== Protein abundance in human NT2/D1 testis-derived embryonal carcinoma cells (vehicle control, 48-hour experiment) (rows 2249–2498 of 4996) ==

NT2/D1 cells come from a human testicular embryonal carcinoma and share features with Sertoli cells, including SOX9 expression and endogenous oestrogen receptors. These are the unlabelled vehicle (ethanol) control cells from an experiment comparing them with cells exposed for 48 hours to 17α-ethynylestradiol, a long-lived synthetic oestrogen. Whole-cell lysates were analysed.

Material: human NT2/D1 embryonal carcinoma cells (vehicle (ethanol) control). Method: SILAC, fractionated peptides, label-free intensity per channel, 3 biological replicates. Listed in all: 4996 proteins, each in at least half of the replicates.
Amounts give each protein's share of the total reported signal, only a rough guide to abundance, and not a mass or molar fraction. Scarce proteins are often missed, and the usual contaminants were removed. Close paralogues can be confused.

{"gene": "ATP6AP2", "amount (ppm)": 28}
{"gene": "CWC27", "amount (ppm)": 28}
{"gene": "SMAD4", "amount (ppm)": 28}
{"gene": "ZMYM4", "amount (ppm)": 28}
{"gene": "TPD52", "amount (ppm)": 28}
{"gene": "ADISSP", "amount (ppm)": 28}
{"gene": "LSM14B", "amount (ppm)": 28}
{"gene": "DCTN4", "amount (ppm)": 28}
{"gene": "FBXO36", "amount (ppm)": 28}
{"gene": "TUBGCP3", "amount (ppm)": 28}
{"gene": "CIAO2B", "amount (ppm)": 28}
{"gene": "CSK", "amount (ppm)": 28}
{"gene": "ARL2", "amount (ppm)": 28}
{"gene": "RHOT2", "amount (ppm)": 28}
{"gene": "DHX57", "amount (ppm)": 28}
{"gene": "THYN1", "amount (ppm)": 28}
{"gene": "SYMPK", "amount (ppm)": 28}
{"gene": "CHEK1", "amount (ppm)": 28}
{"gene": "PCID2", "amount (ppm)": 27}
{"gene": "TP53BP2", "amount (ppm)": 27}
{"gene": "ATG16L1", "amount (ppm)": 27}
{"gene": "RABL6", "amount (ppm)": 27}
{"gene": "CMBL", "amount (ppm)": 27}
{"gene": "POLD3", "amount (ppm)": 27}
{"gene": "ROCK2", "amount (ppm)": 27}
{"gene": "SHC1", "amount (ppm)": 27}
{"gene": "TUBGCP2", "amount (ppm)": 27}
{"gene": "NUDCD3", "amount (ppm)": 27}
{"gene": "TPX2", "amount (ppm)": 27}
{"gene": "RNMT", "amount (ppm)": 27}
{"gene": "GTF2F2", "amount (ppm)": 27}
{"gene": "STXBP2", "amount (ppm)": 27}
{"gene": "PNO1", "amount (ppm)": 27}
{"gene": "PTBP3", "amount (ppm)": 27}
{"gene": "TBL2", "amount (ppm)": 27}
{"gene": "KLRG1/EPN2/TGIF1", "amount (ppm)": 27}
{"gene": "UBE2G2", "amount (ppm)": 27}
{"gene": "BAX", "amount (ppm)": 27}
{"gene": "PYCR2", "amount (ppm)": 27}
{"gene": "FNTA", "amount (ppm)": 27}
{"gene": "KNCN", "amount (ppm)": 27}
{"gene": "CPLANE1/SLC8A2", "amount (ppm)": 27}
{"gene": "PRPS2", "amount (ppm)": 27}
{"gene": "DDX51", "amount (ppm)": 27}
{"gene": "UBP1", "amount (ppm)": 27}
{"gene": "MLLT11", "amount (ppm)": 27}
{"gene": "TTI1", "amount (ppm)": 27}
{"gene": "SLC38A2", "amount (ppm)": 27}
{"gene": "PLXNA3", "amount (ppm)": 27}
{"gene": "TUBB4A", "amount (ppm)": 27}
{"gene": "RRAS2", "amount (ppm)": 27}
{"gene": "ADPRS", "amount (ppm)": 27}
{"gene": "INTS6L", "amount (ppm)": 27}
{"gene": "STUB1", "amount (ppm)": 27}
{"gene": "AKR7A2", "amount (ppm)": 27}
{"gene": "SRGAP2", "amount (ppm)": 27}
{"gene": "ACOT13", "amount (ppm)": 27}
{"gene": "HAUS8", "amount (ppm)": 27}
{"gene": "SCAF8", "amount (ppm)": 26}
{"gene": "VSNL1", "amount (ppm)": 26}
{"gene": "CLASP2", "amount (ppm)": 26}
{"gene": "TATDN1", "amount (ppm)": 26}
{"gene": "GOLT1B", "amount (ppm)": 26}
{"gene": "SCRIB", "amount (ppm)": 26}
{"gene": "KIF2A", "amount (ppm)": 26}
{"gene": "CNOT2", "amount (ppm)": 26}
{"gene": "FAM227A", "amount (ppm)": 26}
{"gene": "TMED7/TICAM2", "amount (ppm)": 26}
{"gene": "FKBP2", "amount (ppm)": 26}
{"gene": "DUSP12", "amount (ppm)": 26}
{"gene": "UQCR10", "amount (ppm)": 26}
{"gene": "ARL1", "amount (ppm)": 26}
{"gene": "NPHP3", "amount (ppm)": 26}
{"gene": "WDR36", "amount (ppm)": 26}
{"gene": "POLR2D", "amount (ppm)": 26}
{"gene": "RCOR1", "amount (ppm)": 26}
{"gene": "ATP6V1F", "amount (ppm)": 26}
{"gene": "UBE2H", "amount (ppm)": 26}
{"gene": "HARBI1", "amount (ppm)": 26}
{"gene": "ERLIN1", "amount (ppm)": 26}
{"gene": "ERVK-19/VSTM5", "amount (ppm)": 26}
{"gene": "TLE1/TLE4", "amount (ppm)": 26}
{"gene": "INA", "amount (ppm)": 26}
{"gene": "MCTP1/RUSC1", "amount (ppm)": 26}
{"gene": "PROM1", "amount (ppm)": 26}
{"gene": "AP1S2", "amount (ppm)": 25}
{"gene": "RPAP1", "amount (ppm)": 25}
{"gene": "HIRA", "amount (ppm)": 25}
{"gene": "LIMS1", "amount (ppm)": 25}
{"gene": "ZCCHC3", "amount (ppm)": 25}
{"gene": "GNL1", "amount (ppm)": 25}
{"gene": "SAP30BP", "amount (ppm)": 25}
{"gene": "RAB35", "amount (ppm)": 25}
{"gene": "PLK1", "amount (ppm)": 25}
{"gene": "NRBP1", "amount (ppm)": 25}
{"gene": "GFPT2", "amount (ppm)": 25}
{"gene": "IGBP1", "amount (ppm)": 25}
{"gene": "DHX29", "amount (ppm)": 25}
{"gene": "PAXBP1", "amount (ppm)": 25}
{"gene": "PSMF1", "amount (ppm)": 25}
{"gene": "GFUS", "amount (ppm)": 25}
{"gene": "CDK5", "amount (ppm)": 25}
{"gene": "SPC25", "amount (ppm)": 25}
{"gene": "NUBP2", "amount (ppm)": 25}
{"gene": "RAP2B", "amount (ppm)": 25}
{"gene": "POLE", "amount (ppm)": 25}
{"gene": "PYCARD", "amount (ppm)": 25}
{"gene": "MID1", "amount (ppm)": 25}
{"gene": "SEC24A", "amount (ppm)": 25}
{"gene": "VIRMA", "amount (ppm)": 25}
{"gene": "EXOSC3", "amount (ppm)": 25}
{"gene": "MTUS2", "amount (ppm)": 25}
{"gene": "HEXB", "amount (ppm)": 25}
{"gene": "CLU", "amount (ppm)": 25}
{"gene": "YLPM1", "amount (ppm)": 25}
{"gene": "POLR2J/POLR2J3/POLR2J2", "amount (ppm)": 25}
{"gene": "PPP6R3", "amount (ppm)": 25}
{"gene": "XRCC1", "amount (ppm)": 25}
{"gene": "YTHDF1", "amount (ppm)": 25}
{"gene": "HEXIM1", "amount (ppm)": 25}
{"gene": "NEK9", "amount (ppm)": 25}
{"gene": "EHMT1", "amount (ppm)": 25}
{"gene": "DRAP1", "amount (ppm)": 25}
{"gene": "CYRIB", "amount (ppm)": 25}
{"gene": "CETN2", "amount (ppm)": 25}
{"gene": "ACTR5", "amount (ppm)": 24}
{"gene": "DPP7", "amount (ppm)": 24}
{"gene": "PPIE", "amount (ppm)": 24}
{"gene": "PTPN23", "amount (ppm)": 24}
{"gene": "FN1", "amount (ppm)": 24}
{"gene": "WDR6", "amount (ppm)": 24}
{"gene": "STK39", "amount (ppm)": 24}
{"gene": "CRIP2", "amount (ppm)": 24}
{"gene": "NELFCD", "amount (ppm)": 24}
{"gene": "RBM6", "amount (ppm)": 24}
{"gene": "FIBP", "amount (ppm)": 24}
{"gene": "SMAD2", "amount (ppm)": 24}
{"gene": "TAB1", "amount (ppm)": 24}
{"gene": "UBE2A", "amount (ppm)": 24}
{"gene": "ARFIP1", "amount (ppm)": 24}
{"gene": "GAA", "amount (ppm)": 24}
{"gene": "GIPC1", "amount (ppm)": 24}
{"gene": "MPG", "amount (ppm)": 24}
{"gene": "DLG3", "amount (ppm)": 24}
{"gene": "TMEM130", "amount (ppm)": 24}
{"gene": "GNAQ", "amount (ppm)": 24}
{"gene": "DLGAP5", "amount (ppm)": 24}
{"gene": "SCML2", "amount (ppm)": 24}
{"gene": "RBM3", "amount (ppm)": 24}
{"gene": "SCYL1", "amount (ppm)": 24}
{"gene": "MFAP1", "amount (ppm)": 24}
{"gene": "MAZ", "amount (ppm)": 24}
{"gene": "NDRG3", "amount (ppm)": 24}
{"gene": "TWF1", "amount (ppm)": 24}
{"gene": "SALL2", "amount (ppm)": 24}
{"gene": "INTS14", "amount (ppm)": 24}
{"gene": "NOL11", "amount (ppm)": 24}
{"gene": "LAMTOR5", "amount (ppm)": 24}
{"gene": "RTF1", "amount (ppm)": 24}
{"gene": "AURKA", "amount (ppm)": 24}
{"gene": "PEF1", "amount (ppm)": 24}
{"gene": "URB1", "amount (ppm)": 24}
{"gene": "BCAM", "amount (ppm)": 24}
{"gene": "RCL1", "amount (ppm)": 24}
{"gene": "SUGP1", "amount (ppm)": 23}
{"gene": "OCIAD2", "amount (ppm)": 23}
{"gene": "Q9Y2S0", "amount (ppm)": 23}
{"gene": "TMCO1", "amount (ppm)": 23}
{"gene": "ABCC1/ZNF396", "amount (ppm)": 23}
{"gene": "GOLPH3L", "amount (ppm)": 23}
{"gene": "GTF2A1", "amount (ppm)": 23}
{"gene": "SPCS3", "amount (ppm)": 23}
{"gene": "PGM3", "amount (ppm)": 23}
{"gene": "CBL", "amount (ppm)": 23}
{"gene": "DHX37", "amount (ppm)": 23}
{"gene": "ARF6", "amount (ppm)": 23}
{"gene": "SRPRA", "amount (ppm)": 23}
{"gene": "PPP4R2", "amount (ppm)": 23}
{"gene": "ARID2", "amount (ppm)": 23}
{"gene": "DHPS", "amount (ppm)": 23}
{"gene": "WASL", "amount (ppm)": 23}
{"gene": "RNF214", "amount (ppm)": 23}
{"gene": "THOC1", "amount (ppm)": 23}
{"gene": "GBF1", "amount (ppm)": 23}
{"gene": "BTAF1", "amount (ppm)": 23}
{"gene": "GSPT2", "amount (ppm)": 23}
{"gene": "FOXK1", "amount (ppm)": 23}
{"gene": "HMGA2", "amount (ppm)": 23}
{"gene": "WDR4", "amount (ppm)": 23}
{"gene": "FAM136A", "amount (ppm)": 23}
{"gene": "SLC7A3", "amount (ppm)": 23}
{"gene": "NUDCD2", "amount (ppm)": 23}
{"gene": "CLEC7A", "amount (ppm)": 23}
{"gene": "ANKFY1", "amount (ppm)": 23}
{"gene": "SCLY", "amount (ppm)": 23}
{"gene": "LAMA5", "amount (ppm)": 23}
{"gene": "IGSF10", "amount (ppm)": 23}
{"gene": "NECTIN2", "amount (ppm)": 23}
{"gene": "LRRFIP2", "amount (ppm)": 23}
{"gene": "SULF1", "amount (ppm)": 23}
{"gene": "PACSIN3", "amount (ppm)": 23}
{"gene": "CHMP7", "amount (ppm)": 23}
{"gene": "LAMB2", "amount (ppm)": 23}
{"gene": "BMAL1", "amount (ppm)": 23}
{"gene": "MAP2K6", "amount (ppm)": 23}
{"gene": "MLH1", "amount (ppm)": 23}
{"gene": "CACHD1", "amount (ppm)": 23}
{"gene": "ERCC6L", "amount (ppm)": 22}
{"gene": "MAP2K4", "amount (ppm)": 22}
{"gene": "LEMD3", "amount (ppm)": 22}
{"gene": "FLOT1", "amount (ppm)": 22}
{"gene": "ASS1", "amount (ppm)": 22}
{"gene": "DLGAP4", "amount (ppm)": 22}
{"gene": "CDC16", "amount (ppm)": 22}
{"gene": "PRKACB", "amount (ppm)": 22}
{"gene": "ARIH2", "amount (ppm)": 22}
{"gene": "ALKBH4", "amount (ppm)": 22}
{"gene": "KDM5C", "amount (ppm)": 22}
{"gene": "MTDH", "amount (ppm)": 22}
{"gene": "FBXL4", "amount (ppm)": 22}
{"gene": "DBR1", "amount (ppm)": 22}
{"gene": "LLGL1", "amount (ppm)": 22}
{"gene": "CREBBP", "amount (ppm)": 22}
{"gene": "NDUFB9", "amount (ppm)": 22}
{"gene": "UPF3B", "amount (ppm)": 22}
{"gene": "COL6A1", "amount (ppm)": 22}
{"gene": "PDZD9/RAMP2/GIPR", "amount (ppm)": 22}
{"gene": "SMARCAD1", "amount (ppm)": 22}
{"gene": "NFKBIZ/PKD1L2/MMP19", "amount (ppm)": 22}
{"gene": "EPB41L1", "amount (ppm)": 22}
{"gene": "GAMT", "amount (ppm)": 22}
{"gene": "IMP3", "amount (ppm)": 22}
{"gene": "GAP43", "amount (ppm)": 22}
{"gene": "MAGED1", "amount (ppm)": 22}
{"gene": "THOC2", "amount (ppm)": 22}
{"gene": "IMPDH1", "amount (ppm)": 22}
{"gene": "RBM27", "amount (ppm)": 22}
{"gene": "CD2AP", "amount (ppm)": 22}
{"gene": "COL1A1", "amount (ppm)": 22}
{"gene": "UHRF1", "amount (ppm)": 22}
{"gene": "USP19", "amount (ppm)": 22}
{"gene": "GAGE12F/GAGE12G", "amount (ppm)": 22}
{"gene": "SUMF2", "amount (ppm)": 21}
{"gene": "GLE1", "amount (ppm)": 21}
{"gene": "URB2", "amount (ppm)": 21}
{"gene": "APOBEC3C", "amount (ppm)": 21}
{"gene": "SMYD5", "amount (ppm)": 21}
{"gene": "EPPK1", "amount (ppm)": 21}
{"gene": "HSD17B11", "amount (ppm)": 21}
{"gene": "PURB", "amount (ppm)": 21}